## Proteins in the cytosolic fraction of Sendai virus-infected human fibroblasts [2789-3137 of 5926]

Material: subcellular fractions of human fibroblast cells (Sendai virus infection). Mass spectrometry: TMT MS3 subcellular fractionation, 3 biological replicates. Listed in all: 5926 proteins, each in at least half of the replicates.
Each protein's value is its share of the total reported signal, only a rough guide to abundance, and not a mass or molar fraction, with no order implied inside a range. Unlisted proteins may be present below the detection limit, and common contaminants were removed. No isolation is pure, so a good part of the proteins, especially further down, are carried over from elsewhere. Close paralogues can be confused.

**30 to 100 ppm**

| Gene name | Protein id | Usual location |
| --- | --- | --- |
| AARS2 | Q5JTZ9 | mitochondrion |
| AASS | Q9UDR5 | mitochondrion |
| ABCC1 | P33527 | cell membrane and basolateral cell membrane |
| ACOT9 | Q9Y305 | mitochondrion |
| ACTBL2 | Q562R1 | cytoplasm and cytoskeleton |
| ACYP1 | P07311 |  |
| ADGRE5 | P48960 | cell membrane and secreted |
| ADSS1 | Q8N142 | cytoplasm |
| AFTPH | Q6ULP2 | cytoplasm and perinuclear region |
| AGFG1 | P52594 | nucleus and cytoplasmic vesicle |
| AKR1B10 | O60218 | lysosome and secreted |
| AKT3 | Q9Y243 | nucleus and cytoplasm |
| ALKBH3 | Q96Q83 | nucleus and cytoplasm |
| AMDHD2 | Q9Y303 |  |
| ANKRD50 | Q9ULJ7 | endosome |
| ANKRD54 | Q6NXT1 | nucleus and cytoplasm |
| AP2S1 | P53680 | cell membrane and membrane |
| AP3M2 | P53677 | Golgi and cytoplasmic vesicle membrane |
| APC | P25054 | cell junction and adherens junction |
| APMAP | Q9HDC9 | membrane |
| AQR | O60306 | nucleus and nucleoplasm |
| ARAF | P10398 |  |
| ARAP3 | Q8WWN8 | cytoplasm and cytoskeleton |
| ARHGEF6 | Q15052 | cell projection and lamellipodium |
| ARMCX3 | Q9UH62 | mitochondrion and cytoplasm |
| ARPP19 | P56211 | cytoplasm |
| ASB6 | Q9NWX5 | cytoplasm |
| ASH2L | Q9UBL3 | nucleus |
| ATM | Q13315 | nucleus and cytoplasmic vesicle |
| ATP2C1 | P98194 | Golgi |
| BAZ1A | Q9NRL2 | nucleus |
| BCAS3 | Q9H6U6 | nucleus and cytoplasm |
| BCL9L | Q86UU0 | nucleus |
| BECN1 | Q14457 | cytoplasm and Golgi |
| BNIP2 | Q12982 | cytoplasm and perinuclear region |
| BRAT1 | Q6PJG6 | nucleus and cytoplasm |
| C2CD5 | Q86YS7 | cytoplasmic vesicle membrane and cytoplasm |
| C2orf69 | Q8N8R5 | mitochondrion |
| CABIN1 | Q9Y6J0 | nucleus |
| CACNA2D1 | P54289 | membrane and cell membrane |
| CASP8 | Q14790 | cytoplasm and nucleus |
| CCP110 | O43303 | cytoplasm and cytoskeleton |
| CDC20 | Q12834 | cytoplasm and cytoskeleton |
| CDK17 | Q00537 |  |
| CDR2L | Q86X02 |  |
| CEMIP | Q8WUJ3 | nucleus and cytoplasm |
| CEP135 | Q66GS9 | cytoplasm and cytoskeleton |
| CEP41 | Q9BYV8 | cytoplasm and cytoskeleton |
| CEP44 | Q9C0F1 | cytoplasm and cytoskeleton |
| CHAF1A | Q13111 | nucleus |
| CHEK1 | O14757 | nucleus and chromosome |
| CIAO2B | Q9Y3D0 | nucleus and cytoplasm |
| CIRBP | Q14011 | nucleus and nucleoplasm |
| CKB | P12277 | cytoplasm and cytosol |
| CLEC3B | P05452 | secreted |
| CLIC6 | Q96NY7 | cytoplasm and cell membrane |
| COG8 | Q96MW5 | Golgi |
| COMMD10 | Q9Y6G5 | cytoplasm and nucleus |
| COMMD3 | Q9UBI1 | cytoplasm and nucleus |
| COMMD8 | Q9NX08 | cytoplasm and nucleus |
| COMMD9 | Q9P000 | nucleus and cytoplasmic vesicle |
| CPAP | Q9HC77 | cytoplasm and cytoskeleton |
| CPNE2 | Q96FN4 | cytoplasm and nucleus |
| CPSF6 | Q16630 | nucleus and nucleoplasm |
| CPXM2 | Q8N436 | secreted |
| CREBBP | Q92793 | cytoplasm and nucleus |
| CRIM1 | Q9NZV1 | secreted and cell membrane |
| CSNK1E | P49674 | cytoplasm and nucleus |
| CYB5R1 | Q9UHQ9 | membrane |
| CYGB | Q8WWM9 | cytoplasm and nucleus |
| DCAF7 | P61962 | cytoplasm and nucleus |
| DCXR | Q7Z4W1 | membrane |
| DDR2 | Q16832 | cell membrane |
| DDX39A | O00148 | nucleus and cytoplasm |
| DDX3Y | O15523 | cytoplasm and nucleus |
| DEF6 | Q9H4E7 | cytoplasm and cell membrane |
| DENND10 | Q8TCE6 | late endosome |
| DENND5A | Q6IQ26 | Golgi |
| DHX37 | Q8IY37 | nucleus and nucleolus |
| DLG1 | Q12959 | cell membrane and basolateral cell membrane |
| DOK1 | Q99704 | cytoplasm and nucleus |
| DPP8 | Q6V1X1 | cytoplasm |
| DRG1 | Q9Y295 | nucleus and cytoplasm |
| DTL | Q9NZJ0 | nucleus and cytoplasm |
| ECM1 | Q16610 | secreted and extracellular space |
| ECT2 | Q9H8V3 | nucleus and cytoplasm |
| EGLN1 | Q9GZT9 | cytoplasm and nucleus |
| EIF1AD | Q8N9N8 | nucleus |
| ELAVL1 | Q15717 | cytoplasm and nucleus |
| ENPP2 | Q13822 | secreted |
| EP400 | Q96L91 | nucleus |
| EPM2AIP1 | Q7L775 | endoplasmic reticulum |
| EPPK1 | P58107 | cytoplasm and cytoskeleton |
| ERCC2 | P18074 | nucleus and cytoplasm |
| ERCC6 | Q03468 | nucleus and chromosome |
| ERI1 | Q8IV48 | cytoplasm and nucleus |
| ERI3 | O43414 |  |
| ESF1 | Q9H501 | nucleus and nucleolus |
| ESYT2 | A0FGR8 | cell membrane and endoplasmic reticulum |
| EURL | Q9NYK6 |  |
| EVI5L | Q96CN4 |  |
| EXOC6B | Q9Y2D4 |  |
| EXOSC9 | Q06265 | cytoplasm and nucleus |
| EYA3 | Q99504 | cytoplasm and nucleus |
| FADD | Q13158 | cytoplasm |
| FAM111B | Q6SJ93 |  |
| FAM120B | Q96EK7 | nucleus |
| FBXO38 | Q6PIJ6 | cytoplasm and cytosol |
| FBXO9 | Q9UK97 | cytoplasm |
| FDXR | P22570 | mitochondrion |
| FGF1 | P05230 | secreted and cytoplasm |
| FMN1 | Q68DA7 | nucleus and cytoplasm |
| FNDC3B | Q53EP0 | membrane |
| FRMD6 | Q96NE9 | cytoplasm and cell membrane |
| GEMIN4 | P57678 | cytoplasm and nucleus |
| GGNBP2 | Q9H3C7 | cytoplasmic vesicle |
| GIGYF1 | O75420 |  |
| GINS1 | Q14691 | nucleus and chromosome |
| GLB1 | P16278 | lysosome and cytoplasm |
| GNAS | Q5JWF2 | cell membrane and apical cell membrane |
| GNB4 | Q9HAV0 |  |
| GPATCH11 | Q8N954 | chromosome and centromere |
| GSTT1 | P30711 | cytoplasm |
| GSTZ1 | O43708 | cytoplasm |
| GTF2E1 | P29083 | nucleus |
| GTSE1 | Q9NYZ3 | cytoplasm and cytoskeleton |
| HABP4 | Q5JVS0 | nucleus and cytoplasm |
| HAUS4 | Q9H6D7 | cytoplasm and cytoskeleton |
| HDAC5 | Q9UQL6 | nucleus and cytoplasm |
| HEATR5A | Q86XA9 |  |
| HEXA | P06865 | lysosome |
| HGH1 | Q9BTY7 |  |
| HIBADH | P31937 | mitochondrion |
| HIKESHI | Q53FT3 | cytoplasm and cytosol |
| HIP1 | O00291 | cytoplasm and nucleus |
| HIRIP3 | Q9BW71 | nucleus |
| HMCES | Q96FZ2 | chromosome |
| HNMT | P50135 | cytoplasm |
| HOOK2 | Q96ED9 | cytoplasm and cytoskeleton |
| HUS1 | O60921 | nucleus and cytoplasm |
| IDH3B | O43837 | mitochondrion |
| IFT74 | Q96LB3 | cell projection and cilium |
| ILVBL | A1L0T0 | endoplasmic reticulum |
| INTS9 | Q9NV88 | nucleus and cytoplasm |
| IRF2BP1 | Q8IU81 | nucleus |
| IRS1 | P35568 | cytoplasm and nucleus |
| ITGA11 | Q9UKX5 | membrane |
| ITGA4 | P13612 | membrane |
| ITGA5 | P08648 | cell membrane and cell junction |
| KATNB1 | Q9BVA0 | cytoplasm and cytoskeleton |
| KDM1A | O60341 | nucleus and chromosome |
| KIAA1143 | Q96AT1 |  |
| KMT2A | Q03164 | nucleus |
| KRR1 | Q13601 | nucleus and nucleolus |
| KYAT1 | Q16773 | cytoplasm and cytosol |
| LARP4B | Q92615 | cytoplasm and cytosol |
| LIG4 | P49917 | nucleus |
| LLGL1 | Q15334 | early endosome membrane and Golgi |
| LRPAP1 | P30533 | rough endoplasmic reticulum lumen and endoplasmic reticulum |
| LSM12 | Q3MHD2 | cytoplasm |
| LSM14B | Q9BX40 | cytoplasm and cytoplasmic ribonucleoprotein granule |
| LSM2 | Q9Y333 | nucleus |
| LSM4 | Q9Y4Z0 | nucleus |
| LSS | P48449 | endoplasmic reticulum |
| LUC7L | Q9NQ29 |  |
| LUC7L3 | O95232 | nucleus |
| M6PR | P20645 | lysosome |
| MAN2B1 | O00754 | lysosome |
| MAPK7 | Q13164 | cytoplasm and nucleus |
| MAPK8IP3 | Q9UPT6 | cytoplasm and Golgi |
| MARK2 | Q7KZI7 | cell membrane and cytoplasm |
| MASP1 | P48740 | secreted |
| MAST2 | Q6P0Q8 | cytoplasm and cytoskeleton |
| MCCC2 | Q9HCC0 | mitochondrion |
| MCFD2 | Q8NI22 | endoplasmic reticulum and Golgi |
| MEA1 | Q16626 |  |
| METTL14 | Q9HCE5 | nucleus |
| METTL16 | Q86W50 | nucleus and cytoplasm |
| METTL2A | Q96IZ6 | cytoplasm |
| MGMT | P16455 | nucleus |
| MINPP1 | Q9UNW1 | endoplasmic reticulum and secreted |
| MLKL | Q8NB16 | cytoplasm and cell membrane |
| MOCOS | Q96EN8 |  |
| MRPL39 | Q9NYK5 | mitochondrion |
| MRPS7 | Q9Y2R9 | mitochondrion |
| MT1E | P04732 |  |
| MTHFD2 | P13995 | mitochondrion |
| MTMR10 | Q9NXD2 |  |
| MTMR12 | Q9C0I1 | cytoplasm and sarcoplasmic reticulum |
| MTMR9 | Q96QG7 | cytoplasm and cell projection |
| MVB12A | Q96EY5 | cytoplasm and nucleus |
| MYD88 | Q99836 | cytoplasm and nucleus |
| NADSYN1 | Q6IA69 |  |
| NAT1 | P18440 | cytoplasm |
| NBR1 | Q14596 | cytoplasm and cytoplasmic vesicle |
| NCAPG2 | Q86XI2 | nucleus |
| NCK2 | O43639 | cytoplasm and endoplasmic reticulum |
| NCOA3 | Q9Y6Q9 | cytoplasm and nucleus |
| NEK1 | Q96PY6 | nucleus and cytoplasm |
| NENF | Q9UMX5 | secreted and extracellular space |
| NF2 | P35240 | cell projection and filopodium membrane |
| NGLY1 | Q96IV0 | cytoplasm |
| NISCH | Q9Y2I1 | cell membrane and cytoplasm |
| NIT1 | Q86X76 | mitochondrion and cytoplasm |
| NKRF | O15226 | nucleus and nucleolus |
| NOTCH2 | Q04721 | cell membrane and nucleus |
| NPM3 | O75607 | nucleus and nucleolus |
| NUDT3 | O95989 | cytoplasm and nucleus |
| NUMBL | Q9Y6R0 | cytoplasm |
| ODF2 | Q5BJF6 | cytoplasm and cytoskeleton |
| OSBPL6 | Q9BZF3 | cytoplasm and cytosol |
| OSBPL8 | Q9BZF1 | endoplasmic reticulum and nucleus |
| P3H2 | Q8IVL5 | endoplasmic reticulum and sarcoplasmic reticulum |
| PAM | P19021 | cytoplasmic vesicle and secretory vesicle membrane |
| PARN | O95453 | nucleus and cytoplasm |
| PARP9 | Q8IXQ6 | cytoplasm and cytosol |
| PCLAF | Q15004 | nucleus and cytoplasm |
| PDGFRB | P09619 | cell membrane and cytoplasmic vesicle |
| PDHA1 | P08559 | mitochondrion |
| PDHB | P11177 | mitochondrion |
| PDPR | Q8NCN5 | mitochondrion |
| PGGT1B | P53609 |  |
| PHACTR2 | O75167 | membrane |
| PHIP | Q8WWQ0 | nucleus |
| PHKB | Q93100 | cell membrane |
| PIBF1 | Q8WXW3 | cytoplasm and cytoskeleton |
| PIH1D1 | Q9NWS0 | nucleus |
| PIP4K2C | Q8TBX8 | endoplasmic reticulum and cytoplasm |
| PJA2 | O43164 | cytoplasm and cell membrane |
| PLAU | P00749 | secreted |
| PLCXD3 | Q63HM9 | cytoplasm |
| PLEKHM2 | Q8IWE5 | cytoplasm and lysosome |
| PLRG1 | O43660 | nucleus |
| PMPCB | O75439 | mitochondrion |
| PNPLA6 | Q8IY17 | endoplasmic reticulum |
| POLR2H | P52434 | nucleus and nucleolus |
| PPIP5K1 | Q6PFW1 | cytoplasm and cytosol |
| PPP1R8 | Q12972 | nucleus and cytoplasm |
| PPP2R2D | Q66LE6 | cytoplasm |
| PPP4R3B | Q5MIZ7 | cytoplasm and cytoskeleton |
| PQBP1 | O60828 | nucleus and cytoplasmic granule |
| PRKCE | Q02156 | cytoplasm and cytoskeleton |
| PRPF31 | Q8WWY3 | nucleus and cajal body |
| PRSS23 | O95084 | secreted |
| PRTFDC1 | Q9NRG1 |  |
| PTAR1 | Q7Z6K3 |  |
| PTCD3 | Q96EY7 | mitochondrion |
| PTN | P21246 | secreted |
| PTS | Q03393 |  |
| PUM2 | Q8TB72 | cytoplasm and cytoplasmic granule |
| R3HCC1L | Q7Z5L2 |  |
| RAB12 | Q6IQ22 | recycling endosome membrane and lysosome |
| RAB18 | Q9NP72 | endoplasmic reticulum and Golgi |
| RAB3IL1 | Q8TBN0 |  |
| RAB4B | P61018 | cell membrane and early endosome membrane |
| RAB5B | P61020 | cell membrane and early endosome membrane |
| RABGGTB | P53611 |  |
| RAE1 | P78406 | cytoplasm and nucleus |
| RANBP6 | O60518 | cytoplasm and nucleus |
| RAP1B | P61224 | cell membrane and cytoplasm |
| RAPGEF2 | Q9Y4G8 | cytoplasm and perinuclear region |
| RBM10 | P98175 | nucleus |
| RBM19 | Q9Y4C8 | nucleus and nucleolus |
| RBM3 | P98179 | nucleus and cytoplasm |
| RBPMS | Q93062 | nucleus and cytoplasm |
| REEP3 | Q6NUK4 | endoplasmic reticulum |
| RGS10 | O43665 | cytoplasm and cytosol |
| RIDA | P52758 | cytoplasm and nucleus |
| RIMOC1 | A6NDU8 | cytoplasm and cytosol |
| RMDN3 | Q96TC7 | mitochondrion and cytoplasm |
| RND3 | P61587 | Golgi |
| RNF123 | Q5XPI4 | cytoplasm |
| RPL27A | P46776 | cytoplasm |
| RPLP1 | P05386 |  |
| RPRD1B | Q9NQG5 | nucleus |
| RPS4Y1 | P22090 |  |
| RRP15 | Q9Y3B9 |  |
| RTF2 | Q9BY42 | chromosome |
| RTL8C | A6ZKI3 |  |
| SCRIB | Q14160 | cell membrane and cell junction |
| SDCCAG8 | Q86SQ7 | cytoplasm and cytoskeleton |
| SECISBP2L | Q93073 |  |
| SEMA3A | Q14563 | secreted |
| SEPTIN10 | Q9P0V9 | cytoplasm and cytoskeleton |
| SETDB1 | Q15047 | nucleus and cytoplasm |
| SIRT2 | Q8IXJ6 | nucleus and cytoplasm |
| SLFN5 | Q08AF3 |  |
| SMAD3 | P84022 | cytoplasm and nucleus |
| SMG9 | Q9H0W8 |  |
| SMNDC1 | O75940 | nucleus and cajal body |
| SMURF2 | Q9HAU4 | nucleus and cytoplasm |
| SPIRE1 | Q08AE8 | cytoplasm and cytoskeleton |
| SPTBN2 | O15020 | cytoplasm and cytoskeleton |
| SPTLC1 | O15269 | endoplasmic reticulum |
| SPTLC2 | O15270 | endoplasmic reticulum |
| SRCAP | Q6ZRS2 | nucleus |
| SRPK1 | Q96SB4 | cytoplasm and nucleus |
| SRSF5 | Q13243 | nucleus |
| SRSF8 | Q9BRL6 | nucleus |
| STAU2 | Q9NUL3 | cytoplasm and nucleus |
| SUCLA2 | Q9P2R7 | mitochondrion |
| SUGP2 | Q8IX01 | nucleus |
| SYDE1 | Q6ZW31 |  |
| SZRD1 | Q7Z422 |  |
| TANK | Q92844 | cytoplasm |
| TASOR | Q9UK61 | nucleus and chromosome |
| TBC1D10B | Q4KMP7 | cytoplasm and cell membrane |
| TBL1X | O60907 | nucleus |
| TEX2 | Q8IWB9 | endoplasmic reticulum and nucleus |
| TFCP2 | Q12800 | nucleus |
| TGFBRAP1 | Q8WUH2 | cytoplasm and early endosome |
| THBS2 | P35442 |  |
| THOC1 | Q96FV9 | nucleus and nucleoplasm |
| TMOD2 | Q9NZR1 | cytoplasm and cytoskeleton |
| TP53RK | Q96S44 | cytoplasm and nucleus |
| TPRKB | Q9Y3C4 | cytoplasm and cytosol |
| TRAPPC3 | O43617 | Golgi and endoplasmic reticulum |
| TRAPPC4 | Q9Y296 | postsynaptic cell membrane and Golgi |
| TRAPPC6B | Q86SZ2 | Golgi and endoplasmic reticulum |
| TRMT10C | Q7L0Y3 | mitochondrion |
| TRMT112 | Q9UI30 | nucleus and nucleoplasm |
| TSC22D2 | O75157 |  |
| TUBG2 | Q9NRH3 | cytoplasm and cytoskeleton |
| UBAP2 | Q5T6F2 | nucleus and chromosome |
| UBE2E3 | Q969T4 | nucleus and cytoplasm |
| UBL5 | Q9BZL1 | cytoplasm and nucleus |
| UBR3 | Q6ZT12 | membrane |
| USP28 | Q96RU2 | nucleus and nucleoplasm |
| UTP6 | Q9NYH9 | nucleus and nucleolus |
| VPS26B | Q4G0F5 | cytoplasm and membrane |
| VPS39 | Q96JC1 | cytoplasm and lysosome |
| VPS45 | Q9NRW7 | Golgi and endosome membrane |
| WDR41 | Q9HAD4 | cytoplasm |
| WDR48 | Q8TAF3 | nucleus and cytoplasm |
| WFS1 | O76024 | endoplasmic reticulum and cytoplasmic vesicle |
| WTAP | Q15007 | nucleus and nucleoplasm |
| XPO6 | Q96QU8 | nucleus and cytoplasm |
| XYLB | O75191 |  |
| YES1 | P07947 | cell membrane and cytoplasm |
| YTHDC1 | Q96MU7 | nucleus |
| YTHDF2 | Q9Y5A9 | cytoplasm and cytosol |
| ZC3H15 | Q8WU90 | cytoplasm and nucleus |
| ZC3H4 | Q9UPT8 | chromosome |
| ZCCHC8 | Q6NZY4 | nucleus and nucleoplasm |
| ZFAND6 | Q6FIF0 | cytoplasm |
| ZFYVE19 | Q96K21 | cytoplasm and cytoskeleton |
| ZFYVE9 | O95405 | cytoplasm and early endosome membrane |
| ZMYM4 | Q5VZL5 |  |
| ZNF598 | Q86UK7 | cytoplasm and cytosol |